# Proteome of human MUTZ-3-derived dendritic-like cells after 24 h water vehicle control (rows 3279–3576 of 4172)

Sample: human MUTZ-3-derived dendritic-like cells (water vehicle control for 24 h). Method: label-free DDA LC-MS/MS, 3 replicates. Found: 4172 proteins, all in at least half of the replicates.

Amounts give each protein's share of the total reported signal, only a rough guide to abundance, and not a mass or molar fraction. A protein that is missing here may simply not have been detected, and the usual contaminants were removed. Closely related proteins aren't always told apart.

3279. Rab5 GDP/GTP exchange factor (RABGEF1): 15 ppm
3280. tRNA-dihydrouridine(47) synthase [NAD(P)(+)]-like (DUS3L): 15 ppm
3281. [F-actin]-monooxygenase MICAL1 (MICAL1): 15 ppm
3282. DNA polymerase alpha subunit B (POLA2): 15 ppm
3283. Nuclear factor NF-kappa-B p105 subunit (NFKB1): 15 ppm
3284. Cytochrome b-c1 complex subunit 6, mitochondrial (UQCRH): 15 ppm
3285. TBC1 domain family member 4 (TBC1D4): 15 ppm
3286. Gamma-tubulin complex component 3 (TUBGCP3): 15 ppm
3287. Vacuolar protein sorting-associated protein 45 (VPS45): 15 ppm
3288. Dimethyladenosine transferase (DIMT1): 15 ppm
3289. Ataxin-2 (ATXN2): 15 ppm
3290. COMM domain-containing protein 9 (COMMD9): 15 ppm
3291. Diacylglycerol kinase alpha (DGKA): 15 ppm
3292. Reticulophagy regulator 2 (RETREG2): 15 ppm
3293. Nucleus accumbens-associated protein 1 (NACC1): 15 ppm
3294. Endothelial protein C receptor (PROCR): 15 ppm
3295. WD repeat and HMG-box DNA-binding protein 1 (WDHD1): 15 ppm
3296. WD repeat-containing protein 74 (WDR74): 15 ppm
3297. Replication protein A 14 kDa subunit (RPA3): 15 ppm
3298. E3 ubiquitin-protein ligase RING2 (RNF2): 15 ppm
3299. THO complex subunit 3 (THOC3): 15 ppm
3300. Zinc finger protein ubi-d4 (DPF2): 15 ppm
3301. Proteasome assembly chaperone 3 (PSMG3): 15 ppm
3302. Raftlin (RFTN1): 15 ppm
3303. Glucosamine 6-phosphate N-acetyltransferase (GNPNAT1): 15 ppm
3304. Histone-lysine N-methyltransferase EHMT2 (EHMT2): 15 ppm
3305. Quinone oxidoreductase (CRYZ): 15 ppm
3306. Threonylcarbamoyl-AMP synthase (YRDC): 15 ppm
3307. Cysteine protease ATG4B (ATG4B): 15 ppm
3308. Endoribonuclease LACTB2 (LACTB2): 15 ppm
3309. Integrator complex subunit 4 (INTS4): 15 ppm
3310. SAP30-binding protein (SAP30BP): 15 ppm
3311. Conserved oligomeric Golgi complex subunit 7 (COG7): 15 ppm
3312. Arfaptin-2 (ARFIP2): 15 ppm
3313. Ras and Rab interactor 3 (RIN3): 15 ppm
3314. EKC/KEOPS complex subunit TPRKB (TPRKB): 15 ppm
3315. Nuclear valosin-containing protein-like (NVL): 15 ppm
3316. Major centromere autoantigen B (CENPB): 15 ppm
3317. Friend leukemia integration 1 transcription factor (FLI1): 15 ppm
3318. Protein-lysine N-trimethyltransferase SMYD5 (SMYD5): 15 ppm
3319. Isochorismatase domain-containing protein 2 (ISOC2): 14 ppm
3320. Protein canopy homolog 4 (CNPY4): 14 ppm
3321. Actin-related protein 3B (ACTR3B/ACTR3/ACTR3C): 14 ppm
3322. Adenylate kinase isoenzyme 6 (AK6): 14 ppm
3323. SCY1-like protein 2 (SCYL2): 14 ppm
3324. Ubiquitin-conjugating enzyme E2 R2 (UBE2R2): 14 ppm
3325. Integrator complex subunit 11 (INTS11): 14 ppm
3326. ATP-dependent RNA helicase DDX24 (DDX24): 14 ppm
3327. Sortilin (SORT1): 14 ppm
3328. Cytochrome c oxidase subunit 6B1 (COX6B1): 14 ppm
3329. Phosphoacetylglucosamine mutase (PGM3): 14 ppm
3330. Neuroguidin (NGDN): 14 ppm
3331. Acyl-coenzyme A thioesterase 11 (ACOT11): 14 ppm
3332. Girdin (CCDC88A): 14 ppm
3333. Ribosomal oxygenase 1 (RIOX1): 14 ppm
3334. Melanoma inhibitory activity protein 2 (MIA2): 14 ppm
3335. Phosphatidylinositol-3,5-bisphosphate 3-phosphatase MTMR6 (MTMR6): 14 ppm
3336. Alpha-mannosidase 2 (MAN2A1): 14 ppm
3337. HCLS1-associated protein X-1 (HAX1): 14 ppm
3338. F-box only protein 7 (FBXO7): 14 ppm
3339. Ribosomal protein uL30-like (RPL7L1): 14 ppm
3340. Galactosylgalactosylxylosylprotein 3-beta-glucuronosyltransferase 3 (B3GAT3): 14 ppm
3341. LIM domain-containing protein 2 (LIMD2): 14 ppm
3342. Catenin alpha-2 (CTNNA2/CTNNA1): 14 ppm
3343. Nuclear pore complex protein Nup160 (NUP160): 14 ppm
3344. Conserved oligomeric Golgi complex subunit 2 (COG2): 14 ppm
3345. Protein UXT (UXT): 14 ppm
3346. Ras-related GTP-binding protein D (RRAGD/RRAGC): 14 ppm
3347. Equilibrative nucleobase transporter 1 (SLC43A3): 14 ppm
3348. Lipase maturation factor 2 (LMF2): 14 ppm
3349. Mitochondrial thiamine pyrophosphate carrier (SLC25A19): 14 ppm
3350. Mitochondrial import inner membrane translocase subunit Tim21 (TIMM21): 14 ppm
3351. ATP-binding cassette sub-family B member 10, mitochondrial (ABCB10): 14 ppm
3352. Rab GTPase-binding effector protein 1 (RABEP1): 14 ppm
3353. NADH-ubiquinone oxidoreductase chain 4 (MT-ND4): 14 ppm
3354. Lymphocyte function-associated antigen 3 (CD58): 14 ppm
3355. Proton-coupled zinc antiporter SLC30A9, mitochondrial (SLC30A9): 14 ppm
3356. Ubiquitin thioesterase otulin (OTULIN): 14 ppm
3357. RNA-binding protein 5 (RBM5): 14 ppm
3358. Small ribosomal subunit protein uS5m (MRPS5): 14 ppm
3359. Guanosine-3',5'-bis(diphosphate) 3'-pyrophosphohydrolase MESH1 (HDDC3): 14 ppm
3360. ESF1 homolog (ESF1): 14 ppm
3361. Autophagy protein 5 (ATG5): 14 ppm
3362. Serine protease HTRA2, mitochondrial (HTRA2): 14 ppm
3363. Dehydrogenase/reductase SDR family member 4 (DHRS4): 14 ppm
3364. TBC1 domain family member 10B (TBC1D10B): 14 ppm
3365. Armadillo repeat-containing X-linked protein 3 (ARMCX3): 14 ppm
3366. 1-phosphatidylinositol 4,5-bisphosphate phosphodiesterase beta-3 (PLCB3): 14 ppm
3367. BH3-interacting domain death agonist (BID): 14 ppm
3368. DISP complex protein LRCH3 (LRCH3): 14 ppm
3369. CD82 antigen (CD82): 14 ppm
3370. RCC1-like G exchanging factor-like protein (RCC1L): 14 ppm
3371. Echinoderm microtubule-associated protein-like 2 (EML2): 14 ppm
3372. Mast cell-expressed membrane protein 1 (MCEMP1): 14 ppm
3373. Origin recognition complex subunit 4 (ORC4): 14 ppm
3374. Poly(A)-specific ribonuclease PARN (PARN): 14 ppm
3375. Nuclear factor of activated T-cells, cytoplasmic 2 (NFATC2): 14 ppm
3376. CDP-diacylglycerol--inositol 3-phosphatidyltransferase (CDIPT): 14 ppm
3377. Transcriptional regulator protein Pur-beta (PURB): 14 ppm
3378. Tyrosine-protein kinase Tec (TEC): 14 ppm
3379. DNA-3-methyladenine glycosylase (MPG): 14 ppm
3380. Dynactin subunit 5 (DCTN5): 14 ppm
3381. Serine/threonine-protein kinase 3 (STK3): 14 ppm
3382. RAD50-interacting protein 1 (RINT1): 14 ppm
3383. POU domain, class 2, transcription factor 2 (POU2F2/POU2F1/POU2F3): 14 ppm
3384. Serine/threonine-protein kinase D2 (PRKD2): 14 ppm
3385. TBC1 domain family member 9B (TBC1D9B): 14 ppm
3386. Condensin-2 complex subunit D3 (NCAPD3): 14 ppm
3387. Long-chain fatty acid transport protein 4 (SLC27A4): 13 ppm
3388. Mitofusin-2 (MFN2): 13 ppm
3389. Protein bicaudal D homolog 2 (BICD2): 13 ppm
3390. Rho-related GTP-binding protein RhoF (RHOF): 13 ppm
3391. Steroid receptor RNA activator 1 (SRA1): 13 ppm
3392. Neuron-specific calcium-binding protein hippocalcin (HPCA/NCALD/HPCAL1): 13 ppm
3393. Sperm-associated antigen 5 (SPAG5): 13 ppm
3394. HCLS1-binding protein 3 (HS1BP3): 13 ppm
3395. Ribosome-releasing factor 2, mitochondrial (GFM2): 13 ppm
3396. Partner of Y14 and mago (PYM1): 13 ppm
3397. RNA polymerase II subunit A C-terminal domain phosphatase (CTDP1): 13 ppm
3398. PAX3- and PAX7-binding protein 1 (PAXBP1): 13 ppm
3399. Importin-8 (IPO8): 13 ppm
3400. Ribosome quality control complex subunit TCF25 (TCF25): 13 ppm
3401. Solute carrier family 35 member E1 (SLC35E1): 13 ppm
3402. RNA-binding protein 6 (RBM6): 13 ppm
3403. YTH domain-containing family protein 3 (YTHDF3): 13 ppm
3404. Rap1 GTPase-activating protein 2 (RAP1GAP2): 13 ppm
3405. Ubiquinol-cytochrome c reductase complex assembly factor 1 (UQCC1): 13 ppm
3406. Iron-sulfur clusters transporter ABCB7, mitochondrial (ABCB7): 13 ppm
3407. Heme-binding protein 2 (HEBP2): 13 ppm
3408. CKLF-like MARVEL transmembrane domain-containing protein 6 (CMTM6): 13 ppm
3409. Dehydrogenase/reductase SDR family member 7B (DHRS7B): 13 ppm
3410. Mediator of RNA polymerase II transcription subunit 17 (MED17): 13 ppm
3411. Pre-mRNA-processing factor 39 (PRPF39): 13 ppm
3412. Deoxyhypusine synthase (DHPS): 13 ppm
3413. Protein transport protein Sec24A (SEC24A): 13 ppm
3414. Target of EGR1 protein 1 (TOE1): 13 ppm
3415. Prefoldin subunit 5 (PFDN5): 13 ppm
3416. Syntaxin-5 (STX5): 13 ppm
3417. Coiled-coil domain-containing protein 12 (CCDC12): 13 ppm
3418. Calcium uptake protein 1, mitochondrial (MICU1): 13 ppm
3419. Interferon regulatory factor 2-binding protein 1 (IRF2BP1): 13 ppm
3420. Dolichyl pyrophosphate Man9GlcNAc2 alpha-1,3-glucosyltransferase (ALG6): 13 ppm
3421. Caspase-7 (CASP7): 13 ppm
3422. Dimethyladenosine transferase 1, mitochondrial (TFB1M): 13 ppm
3423. Unhealthy ribosome biogenesis protein 2 homolog (URB2): 13 ppm
3424. Mediator of RNA polymerase II transcription subunit 16 (MED16): 13 ppm
3425. High mobility group protein 20A (HMG20A): 13 ppm
3426. Trafficking protein particle complex subunit 1 (TRAPPC1): 13 ppm
3427. Sulfotransferase 1A3 (SULT1A3/SULT1A4/SULT1A1/…): 13 ppm
3428. GRAM domain-containing protein 4 (GRAMD4): 13 ppm
3429. Tuftelin-interacting protein 11 (TFIP11): 13 ppm
3430. Glycogenin-1 (GYG1): 13 ppm
3431. V-set and immunoglobulin domain-containing protein 4 (VSIG4): 13 ppm
3432. Nucleolar protein 14 (NOP14): 13 ppm
3433. Interleukin-18 (IL18): 13 ppm
3434. Glycerol kinase 3 (GK3/GK): 13 ppm
3435. Dynein light chain Tctex-type 1 (DYNLT1): 13 ppm
3436. Ubiquitin-like modifier-activating enzyme ATG7 (ATG7): 13 ppm
3437. La-related protein 7 (LARP7): 13 ppm
3438. Zinc finger CCCH-type antiviral protein 1-like (ZC3HAV1L): 13 ppm
3439. WD repeat-containing protein 3 (WDR3): 13 ppm
3440. (3R)-3-hydroxyacyl-CoA dehydrogenase (HSD17B8): 13 ppm
3441. Lipid scramblase CLPTM1L (CLPTM1L): 13 ppm
3442. Folylpolyglutamate synthase, mitochondrial (FPGS): 13 ppm
3443. Protein polybromo-1 (PBRM1): 13 ppm
3444. Dual specificity protein phosphatase 23 (DUSP23): 13 ppm
3445. Double-stranded RNA-binding protein Staufen homolog 2 (STAU2): 13 ppm
3446. Transcription initiation factor TFIID subunit 5 (TAF5): 13 ppm
3447. Golgin subfamily A member 5 (GOLGA5): 13 ppm
3448. Transmembrane 9 superfamily member 1 (TM9SF1): 13 ppm
3449. Neurofibromin (NF1): 12 ppm
3450. Methyltransferase-like 26 (METTL26): 12 ppm
3451. Acyl-CoA-binding domain-containing protein 5 (ACBD5): 12 ppm
3452. Pericentrin (PCNT): 12 ppm
3453. Mitogen-activated protein kinase kinase kinase kinase 2 (MAP4K2): 12 ppm
3454. 28S rRNA (uridine-N(3))-methyltransferase (SPOUT1): 12 ppm
3455. Chromatin assembly factor 1 subunit B (CHAF1B): 12 ppm
3456. Cytosolic Fe-S cluster assembly factor NUBP2 (NUBP2): 12 ppm
3457. Translation initiation factor IF-2, mitochondrial (MTIF2): 12 ppm
3458. PSME3-interacting protein (PSME3IP1): 12 ppm
3459. Calcium/calmodulin-dependent protein kinase type II subunit gamma (CAMK2G): 12 ppm
3460. Bifunctional polynucleotide phosphatase/kinase (PNKP): 12 ppm
3461. Large ribosomal subunit protein mL66 (MRPS18A): 12 ppm
3462. Nucleolar protein 11 (NOL11): 12 ppm
3463. tRNA (adenine(58)-N(1))-methyltransferase catalytic subunit TRMT61A (TRMT61A): 12 ppm
3464. Eukaryotic translation initiation factor 4E type 2 (EIF4E2): 12 ppm
3465. Serine/threonine-protein phosphatase 4 regulatory subunit 1 (PPP4R1): 12 ppm
3466. Protein MON2 homolog (MON2): 12 ppm
3467. Nucleolar pre-ribosomal-associated protein 1 (URB1): 12 ppm
3468. Endoplasmic reticulum-Golgi intermediate compartment protein 1 (ERGIC1): 12 ppm
3469. Fatty acyl-CoA reductase 1 (FAR1): 12 ppm
3470. tRNA (guanine-N(7)-)-methyltransferase non-catalytic subunit WDR4 (WDR4): 12 ppm
3471. Disco-interacting protein 2 homolog B (DIP2B): 12 ppm
3472. Protein kinase C iota type (PRKCI): 12 ppm
3473. MAP kinase-activated protein kinase 3 (MAPKAPK3): 12 ppm
3474. Programmed cell death protein 2-like (PDCD2L): 12 ppm
3475. Core histone macro-H2A.2 (MACROH2A2): 12 ppm
3476. Serine dehydratase-like (SDSL): 12 ppm
3477. PDZ and LIM domain protein 1 (PDLIM1): 12 ppm
3478. DnaJ homolog subfamily B member 12 (DNAJB12): 12 ppm
3479. Coiled-coil domain-containing protein 86 (CCDC86): 12 ppm
3480. Integrator complex subunit 5 (INTS5): 12 ppm
3481. Kynureninase (KYNU): 12 ppm
3482. GH3 domain-containing protein (GHDC): 12 ppm
3483. Pyroglutamyl-peptidase 1 (PGPEP1): 12 ppm
3484. Periphilin-1 (PPHLN1): 12 ppm
3485. Selenocysteine-specific elongation factor (EEFSEC): 12 ppm
3486. Nuclear factor NF-kappa-B p100 subunit (NFKB2): 12 ppm
3487. N(4)-(beta-N-acetylglucosaminyl)-L-asparaginase (AGA): 12 ppm
3488. Large ribosomal subunit protein uL2m (MRPL2): 12 ppm
3489. Histone acetyltransferase KAT8 (KAT8): 12 ppm
3490. Methylated-DNA--protein-cysteine methyltransferase (MGMT): 12 ppm
3491. Ceramide transfer protein (CERT1): 12 ppm
3492. Deubiquitinating protein VCPIP1 (VCPIP1): 12 ppm
3493. Serpin B8 (SERPINB8): 12 ppm
3494. RNA demethylase ALKBH5 (ALKBH5): 12 ppm
3495. RANBP2-like and GRIP domain-containing protein 8 (RGPD8/RGPD5/RANBP2): 12 ppm
3496. Cullin-1 (CUL1): 12 ppm
3497. Succinate dehydrogenase [ubiquinone] cytochrome b small subunit, mitochondrial (SDHD): 12 ppm
3498. Armadillo repeat-containing protein 10 (ARMC10): 12 ppm
3499. Probable RNA-binding protein 19 (RBM19): 12 ppm
3500. Histone-arginine methyltransferase CARM1 (CARM1): 12 ppm
3501. Cytochrome c oxidase assembly factor 3 homolog, mitochondrial (COA3): 12 ppm
3502. Cell surface hyaluronidase CEMIP2 (CEMIP2): 12 ppm
3503. Glutathione hydrolase 5 proenzyme (GGT5): 12 ppm
3504. Translocating chain-associated membrane protein 1 (TRAM1): 12 ppm
3505. Histone deacetylase 3 (HDAC3): 12 ppm
3506. CCR4-NOT transcription complex subunit 3 (CNOT3): 12 ppm
3507. Regulator of microtubule dynamics protein 3 (RMDN3): 12 ppm
3508. Phosphatidylinositol 3,4,5-trisphosphate 3-phosphatase and dual-specificity protein phosphatase PTEN (PTEN): 12 ppm
3509. TNF receptor-associated factor 2 (TRAF2): 12 ppm
3510. DnaJ homolog subfamily C member 21 (DNAJC21): 12 ppm
3511. RAS guanyl-releasing protein 2 (RASGRP2): 12 ppm
3512. 5'-nucleotidase domain-containing protein 1 (NT5DC1): 12 ppm
3513. Acidic fibroblast growth factor intracellular-binding protein (FIBP): 12 ppm
3514. Nucleolar protein 10 (NOL10): 12 ppm
3515. U3 small nucleolar ribonucleoprotein protein IMP4 (IMP4): 12 ppm
3516. Ribosome biogenesis regulatory protein homolog (RRS1): 12 ppm
3517. tRNA (guanine(26)-N(2))-dimethyltransferase (TRMT1): 12 ppm
3518. MICOS complex subunit MIC13 (MICOS13): 11 ppm
3519. NAD-dependent protein deacylase sirtuin-6 (SIRT6): 11 ppm
3520. Small ribosomal subunit protein bS1m (MRPS28): 11 ppm
3521. Ribosome biogenesis protein NOP53 (NOP53): 11 ppm
3522. Protein CBFA2T3 (CBFA2T3): 11 ppm
3523. Reticulocalbin-2 (RCN2): 11 ppm
3524. Serine/threonine-protein phosphatase 6 regulatory ankyrin repeat subunit B (ANKRD44): 11 ppm
3525. Lymphoid-specific helicase (HELLS): 11 ppm
3526. Dedicator of cytokinesis protein 11 (DOCK11): 11 ppm
3527. CLIP-associating protein 1 (CLASP1): 11 ppm
3528. Rho guanine nucleotide exchange factor 7 (ARHGEF7): 11 ppm
3529. SH2/SH3 adapter protein NCK1 (NCK1): 11 ppm
3530. TATA-binding protein-associated factor 172 (BTAF1): 11 ppm
3531. Suppressor of SWI4 1 homolog (PPAN): 11 ppm
3532. mRNA-decapping enzyme 1A (DCP1A): 11 ppm
3533. Serpin B10 (SERPINB10): 11 ppm
3534. Isochorismatase domain-containing protein 1 (ISOC1): 11 ppm
3535. Sorting nexin-12 (SNX12): 11 ppm
3536. NAD(P)H oxidoreductase RTN4IP1, mitochondrial (RTN4IP1): 11 ppm
3537. Alpha- and gamma-adaptin-binding protein p34 (AAGAB): 11 ppm
3538. Chromodomain-helicase-DNA-binding protein 1-like (CHD1L): 11 ppm
3539. WD repeat domain phosphoinositide-interacting protein 2 (WIPI2): 11 ppm
3540. Interleukin-3 receptor subunit alpha (IL3RA): 11 ppm
3541. CD9 antigen (CD9): 11 ppm
3542. Protein phosphatase EYA3 (EYA3): 11 ppm
3543. WD repeat-containing protein 37 (WDR37): 11 ppm
3544. Heat shock 70 kDa protein 6 (HSPA6/HSPA8/HSPA2): 11 ppm
3545. Cytoplasmic dynein 1 light intermediate chain 2 (DYNC1LI2): 11 ppm
3546. Plexin domain-containing protein 2 (PLXDC2): 11 ppm
3547. Protein numb homolog (NUMB/NUMBL): 11 ppm
3548. Dipeptidyl peptidase 9 (DPP9): 11 ppm
3549. Epsin-1 (EPN1): 11 ppm
3550. DNA-directed RNA polymerase, mitochondrial (POLRMT): 11 ppm
3551. Acyl-coenzyme A thioesterase MBLAC2 (MBLAC2): 11 ppm
3552. Dual specificity tyrosine-phosphorylation-regulated kinase 1A (DYRK1A): 11 ppm
3553. DNA-directed RNA polymerase III subunit RPC4 (POLR3D): 11 ppm
3554. CapZ-interacting protein (RCSD1): 11 ppm
3555. Serine/threonine-protein kinase 11-interacting protein (STK11IP): 11 ppm
3556. Phosphatidylinositol 4-kinase type 2-alpha (PI4K2A): 11 ppm
3557. Protein PAT1 homolog 1 (PATL1): 11 ppm
3558. Ras-related GTP-binding protein B (RRAGB/RRAGA): 11 ppm
3559. Cell surface A33 antigen (GPA33): 11 ppm
3560. mRNA decay activator protein ZFP36L2 (ZFP36L2): 11 ppm
3561. SNARE-associated protein Snapin (SNAPIN): 11 ppm
3562. Cyclin-T1 (CCNT1): 11 ppm
3563. Peptidylprolyl isomerase domain and WD repeat-containing protein 1 (PPWD1): 11 ppm
3564. Exportin-4 (XPO4): 11 ppm
3565. Dihydroxyacetone phosphate acyltransferase (GNPAT): 11 ppm
3566. Transmembrane protein 126A (TMEM126A): 11 ppm
3567. Ubiquitin carboxyl-terminal hydrolase CYLD (CYLD): 11 ppm
3568. Protein phosphatase 1 regulatory subunit 21 (PPP1R21): 11 ppm
3569. Large ribosomal subunit protein mL64 (GADD45GIP1): 11 ppm
3570. Sialidase-1 (NEU1): 11 ppm
3571. Enoyl-CoA delta isomerase 2 (ECI2): 11 ppm
3572. Nucleolar complex protein 3 homolog (NOC3L): 11 ppm
3573. Neurogenic locus notch homolog protein 1 (NOTCH1): 11 ppm
3574. Histone-lysine N-methyltransferase SMYD3 (SMYD3): 11 ppm
3575. Myocyte-specific enhancer factor 2D (MEF2D/MEF2C/MEF2A): 11 ppm
3576. THO complex subunit 7 (THOC7): 11 ppm